OM14, Mitochondrial outer membrane protein OM14, Saccharomyces cerevisiae

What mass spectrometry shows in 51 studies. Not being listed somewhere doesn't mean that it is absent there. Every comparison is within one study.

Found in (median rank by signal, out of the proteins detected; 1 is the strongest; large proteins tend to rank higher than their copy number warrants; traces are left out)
  colonies: no. 400 of 2500 (1 study)
  meiotic cells: no. 440 of 2600 (1 study)
  cultured cells: no. 1100 of 3400 (40 studies, middle half 760 to 1700)

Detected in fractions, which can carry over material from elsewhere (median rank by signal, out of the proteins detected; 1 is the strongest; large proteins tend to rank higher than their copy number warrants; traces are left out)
  cultured cells, mitochondria: no. 120 of 2800 (5 studies, 34 to 660)
  cultured cells, 3,000 g pellet: no. 560 of 3900 (1 study)
  cultured cells, 1,000 g pellet: no. 670 of 3900 (1 study)
  cultured cells, nucleus: no. 630 of 3300 (1 study)
  cultured cells, ER membranes, Elo3 immunoisolation: no. 550 of 2100 (1 study)
  cultured cells, carbonate-washed membranes: no. 730 of 2900 (1 study)
  cultured cells, ER membranes, Rtn1 immunoisolation: no. 680 of 2300 (1 study)

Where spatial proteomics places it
  mitochondrion: yeast cells

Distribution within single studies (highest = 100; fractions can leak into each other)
  fractions of cultured cells: carbonate-washed membranes 100, ER membranes, Rtn1 immunoisolation 98, crude membranes 44, whole 28
  fractions of cultured cells: 3,000 g pellet 100, 1,000 g pellet 82, 6,000 g pellet 28, 12,000 g pellet 2

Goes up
  tunicamycin (4 h) vs untreated [wild-type Saccharomyces cerevisiae cells grown in SCD medium]: 3.9× (n=4)
  tunicamycin (4 h) vs untreated, in rpn4 deletion cells [wild-type Saccharomyces cerevisiae cells grown in SCD medium]: 2.2× (n=4)
  37 °C for 60 min vs 25 °C, wild type [Saccharomyces cerevisiae cells]: 2.5× (n=3)
  2 h glycerol at 37°C vs glucose, wild type [Saccharomyces cerevisiae BY4741 cells]: 2.5× (n=4)
  2 ug/ml tunicamycin (3 h) vs untreated [whole-cell homogenate of Saccharomyces cerevisiae (strain SSY122) cells grown in SCD medium]: 1.9× (n=3)
  ethanol vs glucose as carbon source, wild type [Saccharomyces cerevisiae cells]: 17× (n=4)
  oleate vs glucose as carbon source [whole cells of Saccharomyces cerevisiae strain BY4741]: 2.6× (n=4)

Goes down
  psr1 psr2 double deletion vs wild type [Saccharomyces cerevisiae P1 strain colonies grown 4 days on GMA medium]: 1.5× (n=3)
  nitrogen limitation (C/N 30) vs carbon limitation [Saccharomyces cerevisiae chemostat cultures at dilution rate 0.2 per hour]: 3.2× (n=2)
  nitrogen limitation (C/N 50) vs carbon limitation [Saccharomyces cerevisiae chemostat cultures at dilution rate 0.2 per hour]: 4.5× (n=2)
  nitrogen limitation (C/N 115) vs carbon limitation [Saccharomyces cerevisiae chemostat cultures at dilution rate 0.2 per hour]: 6.6× (n=2)
  Hsf1 depletion with Msn2/Msn4 deletion vs wild type, at 37 °C for 60 min [Saccharomyces cerevisiae cells]: 3.2× (n=3)
  Hsf1 depletion with Msn2/Msn4 deletion vs control strain, at 37 °C for 30 min [Saccharomyces cerevisiae anchor-away strain cells]: 1.6× (n=3)
  10 h vs 0 h in sporulation medium [diploid SK1 budding yeast cells]: 1.6× (n=3)
  PMR1 deletion vs wild type [Saccharomyces cerevisiae cells grown on synthetic minimal glucose medium for 24 h]: 1.8× (n=3)

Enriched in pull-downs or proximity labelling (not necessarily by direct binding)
  GFP-Mrp17 pull-down vs GFP alone [anti-GFP pull-downs from Saccharomyces cerevisiae cells expressing GFP, induced with galactose for 5 h]: quantified only in GFP-Mrp17 (n=4)
  Phb2-FLAG pull-down vs untagged wild-type control, LDS elution [anti-FLAG pull-downs from lysed mitochondria of Saccharomyces cerevisiae]: 3× (n=3)

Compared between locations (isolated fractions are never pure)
  Elo3-isolated ER membranes vs whole cell lysate [Saccharomyces cerevisiae cells expressing Elo3 bait grown in SCD complete medium]: 4.2× higher (n=3)
  Rtn1-isolated ER membranes vs whole cell lysate [Saccharomyces cerevisiae cells expressing Rtn1 bait grown in SCD complete medium]: 3.6× higher (n=3)